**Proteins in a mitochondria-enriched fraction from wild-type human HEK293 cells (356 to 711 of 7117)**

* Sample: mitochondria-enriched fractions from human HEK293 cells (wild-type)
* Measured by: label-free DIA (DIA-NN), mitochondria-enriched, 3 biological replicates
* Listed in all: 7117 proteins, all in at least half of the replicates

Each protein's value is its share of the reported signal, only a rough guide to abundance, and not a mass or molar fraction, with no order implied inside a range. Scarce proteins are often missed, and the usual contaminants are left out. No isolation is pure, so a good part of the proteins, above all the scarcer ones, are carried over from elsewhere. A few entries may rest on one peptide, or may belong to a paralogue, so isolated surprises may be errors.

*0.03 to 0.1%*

| gene name | name | usual location |
| --- | --- | --- |
| ABCB10 | ATP-binding cassette sub-family B member 10, mitochondrial | mitochondrion |
| ABCB7 | Iron-sulfur clusters transporter ABCB7, mitochondrial | mitochondrion |
| ACAA1 | 3-ketoacyl-CoA thiolase, peroxisomal | peroxisome |
| ACAA2 | 3-ketoacyl-CoA thiolase, mitochondrial | mitochondrion |
| ACO2 | Aconitate hydratase, mitochondrial | mitochondrion |
| ACOT8 | Acyl-coenzyme A thioesterase 8 | peroxisome |
| ACSL1 | Long-chain-fatty-acid--CoA ligase 1 | mitochondrion and peroxisome |
| ADAM10 | Disintegrin and metalloproteinase domain-containing protein 10 | cell membrane and Golgi |
| AGPAT1 | 1-acyl-sn-glycerol-3-phosphate acyltransferase alpha | endoplasmic reticulum |
| AGPAT2 | 1-acyl-sn-glycerol-3-phosphate acyltransferase beta | endoplasmic reticulum |
| AGPS | Alkyldihydroxyacetonephosphate synthase, peroxisomal | peroxisome |
| ALDH7A1 | Alpha-aminoadipic semialdehyde dehydrogenase | cytoplasm and cytosol |
| ALG5 | Dolichyl-phosphate beta-glucosyltransferase | endoplasmic reticulum |
| AMFR | E3 ubiquitin-protein ligase AMFR | endoplasmic reticulum |
| ARL6IP1 | ADP-ribosylation factor-like protein 6-interacting protein 1 | endomembrane system and endoplasmic reticulum |
| ARL6IP5 | PRA1 family protein 3 | endoplasmic reticulum and cell membrane |
| ARL8B | ADP-ribosylation factor-like protein 8B | late endosome membrane and lysosome |
| ATP5ME | ATP synthase F(0) complex subunit e, mitochondrial | mitochondrion |
| ATP6AP1 | V-type proton ATPase subunit S1 | endoplasmic reticulum and cytoplasmic vesicle |
| ATP6V0D1 | V-type proton ATPase subunit d 1 | membrane and lysosome |
| BAK1 | Bcl-2 homologous antagonist/killer | mitochondrion |
| BASP1 | Brain acid soluble protein 1 | cell membrane and cell projection |
| BCAT2 | Branched-chain-amino-acid aminotransferase, mitochondrial | mitochondrion |
| BPNT2 | Golgi-resident adenosine 3',5'-bisphosphate 3'-phosphatase | Golgi |
| CALM1 | Calmodulin-1 | cytoplasm and cytoskeleton |
| CAV1 | Caveolin-1 | Golgi and cell membrane |
| CCDC127 | Coiled-coil domain-containing protein 127 |  |
| CCT3 | T-complex protein 1 subunit gamma | cytoplasm |
| CD151 | CD151 antigen | cell membrane |
| CD44 | CD44 antigen | cell membrane and cell projection |
| CFL1 | Cofilin-1 | nucleus and cytoplasm |
| CHMP4B | Charged multivesicular body protein 4b | cytoplasm and cytosol |
| CKB | Creatine kinase B-type | cytoplasm and cytosol |
| CLCC1 | Chloride channel CLIC-like protein 1 | endoplasmic reticulum |
| CLPB | Mitochondrial disaggregase | mitochondrion |
| CMC2 | COX assembly mitochondrial protein 2 homolog | mitochondrion |
| COLGALT1 | Procollagen galactosyltransferase 1 | endoplasmic reticulum |
| COPB1 | Coatomer subunit beta | cytoplasm and Golgi |
| CTNND1 | Catenin delta-1 | cell junction and adherens junction |
| CYCS | Cytochrome c | mitochondrion |
| CYP51A1 | Lanosterol 14-alpha demethylase | endoplasmic reticulum and microsome membrane |
| DARS2 | Aspartate--tRNA ligase, mitochondrial | mitochondrion |
| DCAKD | Dephospho-CoA kinase domain-containing protein |  |
| DDRGK1 | DDRGK domain-containing protein 1 | endoplasmic reticulum |
| DDX17 | Probable ATP-dependent RNA helicase DDX17 | nucleus and nucleolus |
| DDX21 | Nucleolar RNA helicase 2 | nucleus and nucleolus |
| DDX3X | ATP-dependent RNA helicase DDX3X | cell membrane and nucleus |
| DDX5 | Probable ATP-dependent RNA helicase DDX5 | nucleus and nucleolus |
| DECR1 | 2,4-dienoyl-CoA reductase [(3E)-enoyl-CoA-producing], mitochondrial | mitochondrion |
| DERL1 | Derlin-1 | endoplasmic reticulum |
| DNAJC11 | DnaJ homolog subfamily C member 11 | mitochondrion |
| DSP | Desmoplakin | cell junction and desmosome |
| ECHS1 | Enoyl-CoA hydratase, mitochondrial | mitochondrion |
| EEF1D | Elongation factor 1-delta | nucleus |
| EHHADH | Peroxisomal bifunctional enzyme | peroxisome |
| EIF4A3 | Eukaryotic initiation factor 4A-III | nucleus and cytoplasm |
| ELAVL1 | ELAV-like protein 1 | cytoplasm and nucleus |
| ELMOD2 | ELMO domain-containing protein 2 |  |
| EMC2 | ER membrane protein complex subunit 2 | endoplasmic reticulum |
| EMC6 | ER membrane protein complex subunit 6 | endoplasmic reticulum |
| ENO1 | Alpha-enolase | cytoplasm and cell membrane |
| ERGIC1 | Endoplasmic reticulum-Golgi intermediate compartment protein 1 | endoplasmic reticulum and Golgi |
| ERGIC3 | Endoplasmic reticulum-Golgi intermediate compartment protein 3 | endoplasmic reticulum and Golgi |
| ERMP1 | Endoplasmic reticulum metallopeptidase 1 | endoplasmic reticulum |
| ERO1A | ERO1-like protein alpha | endoplasmic reticulum and Golgi |
| ETFDH | Electron transfer flavoprotein-ubiquinone oxidoreductase, mitochondrial | mitochondrion |
| F11R | Junctional adhesion molecule A | cell junction and tight junction |
| FADS1 | Acyl-CoA (8-3)-desaturase | endoplasmic reticulum and mitochondrion |
| FAM3C | Protein FAM3C | secreted and cytoplasmic vesicle |
| FDXR | NADPH:adrenodoxin oxidoreductase, mitochondrial | mitochondrion |
| FKBP3 | Peptidyl-prolyl cis-trans isomerase FKBP3 | nucleus |
| FLNA | Filamin-A | cytoplasm and cell cortex |
| GALNT7 | N-acetylgalactosaminyltransferase 7 | Golgi |
| GBA1 | Lysosomal acid glucosylceramidase | lysosome |
| GHITM | Growth hormone-inducible transmembrane protein | mitochondrion |
| GNA11 | Guanine nucleotide-binding protein subunit alpha-11 | cell membrane and cytoplasm |
| GNAI2 | Guanine nucleotide-binding protein G(i) subunit alpha-2 | cytoplasm and cytoskeleton |
| GNG12 | Guanine nucleotide-binding protein G(I)/G(S)/G(O) subunit gamma-12 | cell membrane |
| GOLGB1 | Golgin subfamily B member 1 | Golgi |
| GOSR1 | Golgi SNAP receptor complex member 1 | Golgi |
| GPAA1 | GPI-anchor transamidase component GPAA1 | endoplasmic reticulum |
| GPX8 | Probable glutathione peroxidase 8 | membrane |
| HACD3 | Very-long-chain (3R)-3-hydroxyacyl-CoA dehydratase 3 | endoplasmic reticulum |
| HACL1 | 2-hydroxyacyl-CoA lyase 1 | peroxisome |
| HAX1 | HCLS1-associated protein X-1 | mitochondrion and endoplasmic reticulum |
| HDHD5 | Haloacid dehalogenase-like hydrolase domain-containing 5 |  |
| HNRNPH3 | Heterogeneous nuclear ribonucleoprotein H3 | nucleus |
| HNRNPL | Heterogeneous nuclear ribonucleoprotein L | nucleus and nucleoplasm |
| HNRNPR | Heterogeneous nuclear ribonucleoprotein R | nucleus and microsome |
| HSD17B12 | Very-long-chain 3-oxoacyl-CoA reductase | endoplasmic reticulum |
| HSP90AA1 | Heat shock protein HSP 90-alpha | nucleus and cytoplasm |
| HYOU1 | Hypoxia up-regulated protein 1 | endoplasmic reticulum |
| IARS1 | Isoleucine--tRNA ligase, cytoplasmic | cytoplasm and cytosol |
| IDH3B | Isocitrate dehydrogenase [NAD] subunit beta, mitochondrial | mitochondrion |
| IGF2BP1 | Insulin-like growth factor 2 mRNA-binding protein 1 | nucleus and cytoplasm |
| ILF3 | Interleukin enhancer-binding factor 3 | nucleus and nucleolus |
| IMMT | MICOS complex subunit MIC60 | mitochondrion |
| JAM3 | Junctional adhesion molecule C | cell membrane and cell junction |
| KIAA2013 | Uncharacterized protein KIAA2013 | membrane |
| KPNB1 | Importin subunit beta-1 | cytoplasm and nucleus |
| KTN1 | Kinectin | endoplasmic reticulum |
| LAMTOR3 | Ragulator complex protein LAMTOR3 | late endosome membrane |
| LBR | Delta(14)-sterol reductase LBR | nucleus and endoplasmic reticulum |
| LDHA | L-lactate dehydrogenase A chain | cytoplasm |
| LDHB | L-lactate dehydrogenase B chain | cytoplasm and mitochondrion |
| LMNB2 | Lamin-B2 | nucleus |
| LNPK | Endoplasmic reticulum junction formation protein lunapark | endoplasmic reticulum |
| MAOA | Amine oxidase [flavin-containing] A | mitochondrion |
| MATR3 | Matrin-3 | nucleus |
| MCU | Calcium uniporter protein, mitochondrial | mitochondrion |
| MDH1 | Malate dehydrogenase, cytoplasmic | cytoplasm and cytosol |
| ME2 | NAD-dependent malic enzyme, mitochondrial | mitochondrion |
| MRPL10 | Large ribosomal subunit protein uL10m | mitochondrion |
| MRPL11 | Large ribosomal subunit protein uL11m | mitochondrion |
| MRPL16 | Large ribosomal subunit protein uL16m | mitochondrion |
| MRPL18 | Large ribosomal subunit protein uL18m | mitochondrion |
| MRPL2 | Large ribosomal subunit protein uL2m | mitochondrion |
| MRPL24 | Large ribosomal subunit protein uL24m | mitochondrion |
| MRPL27 | Large ribosomal subunit protein bL27m | mitochondrion |
| MRPL3 | Large ribosomal subunit protein uL3m | mitochondrion |
| MRPL43 | Large ribosomal subunit protein mL43 | mitochondrion |
| MRPL44 | Large ribosomal subunit protein mL44 | mitochondrion |
| MRPL45 | Large ribosomal subunit protein mL45 | mitochondrion |
| MRPL53 | Large ribosomal subunit protein mL53 | mitochondrion |
| MRPS18B | Small ribosomal subunit protein mS40 | mitochondrion |
| MRPS28 | Small ribosomal subunit protein bS1m | mitochondrion |
| MRPS6 | Small ribosomal subunit protein bS6m | mitochondrion |
| MRPS7 | Small ribosomal subunit protein uS7m | mitochondrion |
| MTCH1 | Mitochondrial carrier homolog 1 | mitochondrion |
| MTFP1 | Mitochondrial fission process protein 1 | mitochondrion |
| MTHFD2 | Bifunctional methylenetetrahydrofolate dehydrogenase/cyclohydrolase, mitochondrial | mitochondrion |
| MYH10 | Myosin-10 | cell projection and lamellipodium |
| MYL12B | Myosin regulatory light chain 12B |  |
| NADK2 | NAD kinase 2, mitochondrial | mitochondrion |
| NCLN | BOS complex subunit NCLN | endoplasmic reticulum |
| NDUFA12 | NADH dehydrogenase [ubiquinone] 1 alpha subcomplex subunit 12 | mitochondrion |
| NDUFAF2 | NADH dehydrogenase [ubiquinone] 1 alpha subcomplex assembly factor 2 | mitochondrion |
| NDUFV1 | NADH dehydrogenase [ubiquinone] flavoprotein 1, mitochondrial | mitochondrion |
| NIPSNAP2 | Protein NipSnap homolog 2 | mitochondrion |
| NIPSNAP3A | Protein NipSnap homolog 3A | cytoplasm and cytosol |
| NPTN | Neuroplastin | cell membrane and postsynaptic density |
| NUCB2 | Nucleobindin-2 | Golgi and membrane |
| OPA1 | Dynamin-like GTPase OPA1, mitochondrial | mitochondrion |
| OXA1L | Mitochondrial inner membrane protein OXA1L | mitochondrion |
| PA2G4 | Proliferation-associated protein 2G4 | cytoplasm and nucleus |
| PABPC1 | Polyadenylate-binding protein 1 | cytoplasm and stress granule |
| PCYOX1 | Prenylcysteine oxidase 1 | lysosome |
| PDK3 | [Pyruvate dehydrogenase (acetyl-transferring)] kinase isozyme 3, mitochondrial | mitochondrion |
| PEX11B | Peroxisomal membrane protein 11B | peroxisome |
| PFN1 | Profilin-1 | cytoplasm and cytoskeleton |
| PITRM1 | Presequence protease, mitochondrial | mitochondrion |
| PLOD1 | Procollagen-lysine,2-oxoglutarate 5-dioxygenase 1 | rough endoplasmic reticulum membrane |
| PLOD3 | Multifunctional procollagen lysine hydroxylase and glycosyltransferase LH3 | rough endoplasmic reticulum and endoplasmic reticulum |
| PLP2 | Proteolipid protein 2 | membrane |
| PLXNB2 | Plexin-B2 | cell membrane |
| PMPCA | Mitochondrial-processing peptidase subunit alpha | mitochondrion |
| PMPCB | Mitochondrial-processing peptidase subunit beta | mitochondrion |
| PNPT1 | Polyribonucleotide nucleotidyltransferase 1, mitochondrial | cytoplasm and mitochondrion |
| POTEF | POTE ankyrin domain family member F | cytoplasm and cell cortex |
| PPA2 | Inorganic pyrophosphatase 2, mitochondrial | mitochondrion |
| PPP1CA | Serine/threonine-protein phosphatase PP1-alpha catalytic subunit | cytoplasm and nucleus |
| PRDX6 | Peroxiredoxin-6 | cytoplasm and lysosome |
| PRKDC | DNA-dependent protein kinase catalytic subunit | nucleus and nucleolus |
| PRXL2A | Peroxiredoxin-like 2A | cytoplasm and secreted |
| PTBP1 | Polypyrimidine tract-binding protein 1 | nucleus |
| PTK7 | Inactive tyrosine-protein kinase 7 | membrane and cell junction |
| QSOX2 | Sulfhydryl oxidase 2 | membrane and secreted |
| RAB10 | Ras-related protein Rab-10 | cytoplasmic vesicle membrane and Golgi |
| RAB18 | Ras-related protein Rab-18 | endoplasmic reticulum and Golgi |
| RAB32 | Ras-related protein Rab-32 | mitochondrion and cytoplasmic vesicle |
| RAB33B | Ras-related protein Rab-33B | Golgi and preautophagosomal structure membrane |
| RDH14 | Retinol dehydrogenase 14 |  |
| RFT1 | Man(5)GlcNAc(2)-PP-dolichol translocation protein RFT1 | endoplasmic reticulum |
| RHOC | Rho-related GTP-binding protein RhoC | cell membrane and cleavage furrow |
| RMDN3 | Regulator of microtubule dynamics protein 3 | mitochondrion and cytoplasm |
| RPL23A | Large ribosomal subunit protein uL23 | cytoplasm and nucleus |
| RPL24 | Large ribosomal subunit protein eL24 | cytoplasm |
| RPL3 | Large ribosomal subunit protein uL3 | nucleus and nucleolus |
| RPL36A | Large ribosomal subunit protein eL42 | cytoplasm |
| RPL5 | Large ribosomal subunit protein uL18 | cytoplasm and nucleus |
| RPLP2 | Large ribosomal subunit protein P2 |  |
| RPS12 | Small ribosomal subunit protein eS12 | cytoplasm and nucleus |
| RPS13 | Small ribosomal subunit protein uS15 | cytoplasm and nucleus |
| RPS17 | Small ribosomal subunit protein eS17 | cytoplasm and nucleus |
| RPS19 | Small ribosomal subunit protein eS19 | cytoplasm and nucleus |
| RPS2 | Small ribosomal subunit protein uS5 | cytoplasm and nucleus |
| RPS8 | Small ribosomal subunit protein eS8 | cytoplasm and membrane |
| SARNP | SAP domain-containing ribonucleoprotein | nucleus |
| SCAMP3 | Secretory carrier-associated membrane protein 3 | membrane |
| SCAMP4 | Secretory carrier-associated membrane protein 4 | membrane |
| SCRIB | Protein scribble homolog | cell membrane and cell junction |
| SEC22B | Vesicle-trafficking protein SEC22b | endoplasmic reticulum and Golgi |
| SEC61A1 | Protein transport protein Sec61 subunit alpha isoform 1 | endoplasmic reticulum |
| SEC62 | Translocation protein SEC62 | endoplasmic reticulum |
| SEC63 | Translocation protein SEC63 homolog | endoplasmic reticulum |
| SF3B2 | Splicing factor 3B subunit 2 | nucleus |
| SFXN3 | Sideroflexin-3 | mitochondrion |
| SFXN4 | Sideroflexin-4 | mitochondrion |
| SLC25A10 | Mitochondrial dicarboxylate carrier | mitochondrion |
| SLC25A5 | ADP/ATP translocase 2 | mitochondrion and membrane |
| SLC27A4 | Long-chain fatty acid transport protein 4 | endoplasmic reticulum |
| SLC2A1 | Solute carrier family 2, facilitated glucose transporter member 1 | cell membrane and melanosome |
| SNRPF | Small nuclear ribonucleoprotein F | cytoplasm and cytosol |
| SRPRB | Signal recognition particle receptor subunit beta | endoplasmic reticulum |
| SRSF6 | Serine/arginine-rich splicing factor 6 | nucleus |
| SSRP1 | FACT complex subunit SSRP1 | nucleus and nucleolus |
| STT3A | Dolichyl-diphosphooligosaccharide--protein glycosyltransferase subunit STT3A | endoplasmic reticulum |
| STUB1 | E3 ubiquitin-protein ligase CHIP | cytoplasm and nucleus |
| SUCLA2 | Succinate--CoA ligase [ADP-forming] subunit beta, mitochondrial | mitochondrion |
| SUPT16H | FACT complex subunit SPT16 | nucleus and chromosome |
| SURF1 | Surfeit locus protein 1 | mitochondrion |
| SURF4 | Surfeit locus protein 4 | endoplasmic reticulum and Golgi |
| SYPL1 | Synaptophysin-like protein 1 | cytoplasmic vesicle membrane and melanosome |
| TECR | Very-long-chain enoyl-CoA reductase | endoplasmic reticulum |
| THEM6 | Protein THEM6 | secreted |
| TIMM23 | Mitochondrial import inner membrane translocase subunit Tim23 | mitochondrion |
| TM7SF2 | Delta(14)-sterol reductase TM7SF2 | microsome membrane and endoplasmic reticulum |
| TM9SF2 | Transmembrane 9 superfamily member 2 | endosome membrane and Golgi |
| TMCO1 | Calcium load-activated calcium channel | endoplasmic reticulum and Golgi |
| TMED10 | Transmembrane emp24 domain-containing protein 10 | endoplasmic reticulum and Golgi |
| TMED4 | Transmembrane emp24 domain-containing protein 4 | endoplasmic reticulum |
| TMEM160 | Transmembrane protein 160 | mitochondrion |
| TMEM230 | Transmembrane protein 230 | membrane and Golgi |
| TMEM65 | Transmembrane protein 65 | cell membrane and mitochondrion |
| TMT1A | Thiol S-methyltransferase TMT1A | lipid droplet and endoplasmic reticulum |
| TMTC3 | Protein O-mannosyl-transferase TMTC3 | membrane and endoplasmic reticulum |
| TMX2 | Thioredoxin-related transmembrane protein 2 | endoplasmic reticulum and mitochondrion |
| TOMM20 | Mitochondrial import receptor subunit TOM20 homolog | mitochondrion |
| TOP1 | DNA topoisomerase 1 | nucleus and nucleolus |
| TOP2A | DNA topoisomerase 2-alpha | cytoplasm and nucleus |
| TOR1AIP2 | Torsin-1A-interacting protein 2 | endoplasmic reticulum and nucleus |
| TPI1 | Triosephosphate isomerase | cytoplasm |
| TRABD | TraB domain-containing protein |  |
| TST | Thiosulfate sulfurtransferase | mitochondrion |
| TUBB | Tubulin beta chain | cytoplasm and cytoskeleton |
| TUBB4B | Tubulin beta-4B chain | cytoplasm and cytoskeleton |
| TUBB8B | Tubulin beta 8B | cytoplasm and cytoskeleton |
| TXN | Thioredoxin | nucleus and cytoplasm |
| UBE2I | SUMO-conjugating enzyme UBC9 | nucleus and cytoplasm |
| UFL1 | E3 UFM1-protein ligase 1 | endoplasmic reticulum and cytoplasm |
| UQCC1 | Ubiquinol-cytochrome c reductase complex assembly factor 1 | mitochondrion and cytoplasmic vesicle |
| UQCRB | Cytochrome b-c1 complex subunit 7 | mitochondrion |
| VAT1 | Synaptic vesicle membrane protein VAT-1 homolog | cytoplasm and mitochondrion |
| VDAC2 | Non-selective voltage-gated ion channel VDAC2 | mitochondrion and membrane |
| YARS2 | Tyrosine--tRNA ligase, mitochondrial | mitochondrion |
| YME1L1 | ATP-dependent zinc metalloprotease YME1L1 | mitochondrion |

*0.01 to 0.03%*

| gene | description | usual location |
| --- | --- | --- |
| ABHD10 | Palmitoyl-protein thioesterase ABHD10, mitochondrial | mitochondrion |
| ACADSB | Short/branched chain specific acyl-CoA dehydrogenase, mitochondrial | mitochondrion |
| ACADVL | Very long-chain specific acyl-CoA dehydrogenase, mitochondrial | mitochondrion |
| ADPGK | ADP-dependent glucokinase | secreted |
| ALDH9A1 | 4-trimethylaminobutyraldehyde dehydrogenase | cytoplasm and cytosol |
| ALG1 | Chitobiosyldiphosphodolichol beta-mannosyltransferase | endoplasmic reticulum |
| ANXA7 | Annexin A7 |  |
| AP1G1 | AP-1 complex subunit gamma-1 | Golgi and cytoplasmic vesicle |
| ASPH | Aspartyl/asparaginyl beta-hydroxylase | endoplasmic reticulum and sarcoplasmic reticulum membrane |
| ATAD1 | Outer mitochondrial transmembrane helix translocase | mitochondrion and peroxisome |
| ATP13A1 | Endoplasmic reticulum transmembrane helix translocase | endoplasmic reticulum |
| ATP6V1E1 | V-type proton ATPase subunit E 1 | apical cell membrane and cytoplasmic vesicle |
| BAZ1B | Tyrosine-protein kinase BAZ1B | nucleus |
| CCT8 | T-complex protein 1 subunit theta | cytoplasm and cytoskeleton |
| COPA | Coatomer subunit alpha | cytoplasm and Golgi |
| CTSZ | Cathepsin Z | lysosome |
| CYB5R1 | NADH-cytochrome b5 reductase 1 | membrane |
| DARS1 | Aspartate--tRNA ligase, cytoplasmic | cytoplasm and cytosol |
| DHCR7 | 7-dehydrocholesterol reductase | endoplasmic reticulum |
| DHRS7 | Dehydrogenase/reductase SDR family member 7 | endoplasmic reticulum |
| DHX30 | ATP-dependent RNA helicase DHX30 | cytoplasm and mitochondrion |
| EBP | 3-beta-hydroxysteroid-Delta(8),Delta(7)-isomerase | endoplasmic reticulum and nucleus |
| EDF1 | Endothelial differentiation-related factor 1 | cytoplasm and nucleus |
| EMC7 | Endoplasmic reticulum membrane protein complex subunit 7 | endoplasmic reticulum |
| ESYT2 | Extended synaptotagmin-2 | cell membrane and endoplasmic reticulum |
| FKBP9 | Peptidyl-prolyl cis-trans isomerase FKBP9 | endoplasmic reticulum |
| GFM1 | Elongation factor G, mitochondrial | mitochondrion |
| GLG1 | Golgi apparatus protein 1 | Golgi and cytoplasm |
| GLS | Glutaminase kidney isoform, mitochondrial | mitochondrion and cytoplasm |
| GNAI1 | Guanine nucleotide-binding protein G(i) subunit alpha-1 | nucleus and cytoplasm |
| GPR89A | Golgi pH regulator A | Golgi |
| GPRC5A | Retinoic acid-induced protein 3 | cell membrane and cytoplasmic vesicle membrane |
| GSR | Glutathione reductase, mitochondrial | mitochondrion and cytoplasm |
| GSTP1 | Glutathione S-transferase P | cytoplasm and mitochondrion |
| H2AC4 | Histone H2A type 1-B/E | nucleus and chromosome |
| HRAS | GTPase HRas | cell membrane and Golgi |
| HSDL1 | Inactive hydroxysteroid dehydrogenase-like protein 1 | mitochondrion |
| IDH3G | Isocitrate dehydrogenase [NAD] subunit gamma, mitochondrial | mitochondrion |
| KHDRBS1 | KH domain-containing, RNA-binding, signal transduction-associated protein 1 | nucleus and cytoplasm |
| KHSRP | Far upstream element-binding protein 2 | nucleus and cytoplasm |
| KRT19 | Keratin, type I cytoskeletal 19 |  |
| LRP1 | Prolow-density lipoprotein receptor-related protein 1 | cell membrane and membrane |
| MAVS | Mitochondrial antiviral-signaling protein | mitochondrion and peroxisome |
| MIA3 | Transport and Golgi organization protein 1 homolog | endoplasmic reticulum |
| MLEC | Malectin | endoplasmic reticulum |
| MMUT | Methylmalonyl-CoA mutase, mitochondrial | mitochondrion and cytoplasm |
| MRPL22 | Large ribosomal subunit protein uL22m | mitochondrion |
| MRPL23 | Large ribosomal subunit protein uL23m | mitochondrion |
| MRPL41 | Large ribosomal subunit protein mL41 | mitochondrion |
| MRPL49 | Large ribosomal subunit protein mL49 | mitochondrion |
| MRPS12 | Small ribosomal subunit protein uS12m | mitochondrion |
| MRPS27 | Small ribosomal subunit protein mS27 | cytoplasm and mitochondrion |
| MRTO4 | mRNA turnover protein 4 homolog | nucleus and nucleolus |
| MSN | Moesin | cell membrane and cytoplasm |
| MTPAP | Poly(A) RNA polymerase, mitochondrial | cytoplasm and mitochondrion |
| MTX2 | Metaxin-2 | mitochondrion |
| MYL6 | Myosin light polypeptide 6 |  |
| NAPA | Alpha-soluble NSF attachment protein | cell membrane |
| NCAM1 | Neural cell adhesion molecule 1 | cell membrane and secreted |
| NDRG1 | Protein NDRG1 | cytoplasm and cytosol |
| NIPSNAP1 | Protein NipSnap homolog 1 | mitochondrion |
| NUDT19 | Acyl-coenzyme A diphosphatase NUDT19 | peroxisome |
| NUP88 | Nuclear pore complex protein Nup88 | nucleus and nuclear pore complex |
| NUP93 | Nuclear pore complex protein Nup93 | nucleus and nuclear pore complex |
| OCIAD2 | OCIA domain-containing protein 2 | endosome and mitochondrion |
| ODR4 | Protein odr-4 homolog | membrane |
| PABPN1 | Polyadenylate-binding protein 2 | nucleus and cytoplasm |
| PACSIN3 | Protein kinase C and casein kinase substrate in neurons protein 3 | cytoplasm and cell membrane |
| PALS2 | Protein PALS2 | membrane |
| PECR | Peroxisomal trans-2-enoyl-CoA reductase | peroxisome |
| PGK1 | Phosphoglycerate kinase 1 | cytoplasm and cytosol |
| PIGK | GPI-anchor transamidase | endoplasmic reticulum |
| PNPLA6 | Patatin-like phospholipase domain-containing protein 6 | endoplasmic reticulum |
| POLDIP2 | Polymerase delta-interacting protein 2 | mitochondrion and nucleus |
| PTPN1 | Tyrosine-protein phosphatase non-receptor type 1 | endoplasmic reticulum |
| RAB11FIP1 | Rab11 family-interacting protein 1 | recycling endosome and cytoplasmic vesicle |
| RAB21 | Ras-related protein Rab-21 | endoplasmic reticulum and Golgi |
| RAB35 | Ras-related protein Rab-35 | cell membrane and membrane |
| RAB5A | Ras-related protein Rab-5A | cell membrane and early endosome membrane |
| RAB6A | Ras-related protein Rab-6A | Golgi and cytoplasmic vesicle |
| RARS1 | Arginine--tRNA ligase, cytoplasmic | cytoplasm and cytosol |
| RBM14 | RNA-binding protein 14 | nucleus and nucleolus |
| RCC2 | Protein RCC2 | nucleus and nucleolus |
| RDH11 | Retinol dehydrogenase 11 | endoplasmic reticulum |
| RPL10A | Large ribosomal subunit protein uL1 | cytoplasm |
| RPL35A | Large ribosomal subunit protein eL33 | cytoplasm |
| RPS3A | Small ribosomal subunit protein eS1 | cytoplasm and nucleus |
| RTN3 | Reticulon-3 | endoplasmic reticulum and Golgi |
| SAFB | Scaffold attachment factor B1 | nucleus |
| SCARB1 | Scavenger receptor class B member 1 | cell membrane and membrane |
| SCD | Stearoyl-CoA desaturase | endoplasmic reticulum |
| SCO2 | Protein SCO2 homolog, mitochondrial | mitochondrion |
| SF3B1 | Splicing factor 3B subunit 1 | nucleus |
| SLC25A12 | Electrogenic aspartate/glutamate antiporter SLC25A12, mitochondrial | mitochondrion |
| SLC25A22 | Mitochondrial glutamate carrier 1 | mitochondrion |
| SMARCA5 | SWI/SNF-related matrix-associated actin-dependent regulator of chromatin subfamily A member 5 | nucleus and chromosome |
| SNAP23 | Synaptosomal-associated protein 23 | cell membrane and synapse |
| SPCS2 | Signal peptidase complex subunit 2 | endoplasmic reticulum |
| STX5 | Syntaxin-5 | endoplasmic reticulum and Golgi |
| SYNGR1 | Synaptogyrin-1 | cytoplasmic vesicle and secretory vesicle |
| TAGLN2 | Transgelin-2 |  |
| TBRG4 | FAST kinase domain-containing protein 4 | mitochondrion |
| TIMM44 | Mitochondrial import inner membrane translocase subunit TIM44 | mitochondrion |
| TMEM11 | Transmembrane protein 11, mitochondrial | mitochondrion |
| TMEM177 | Transmembrane protein 177 | mitochondrion |
| UGGT1 | UDP-glucose:glycoprotein glucosyltransferase 1 | endoplasmic reticulum |
| UQCC4 | Ubiquinol-cytochrome c reductase complex assembly factor 4 | mitochondrion |
| XRCC5 | X-ray repair cross-complementing protein 5 | nucleus and nucleolus |
| XRCC6 | X-ray repair cross-complementing protein 6 | nucleus and chromosome |
| YWHAZ | 14-3-3 protein zeta/delta | cytoplasm and melanosome |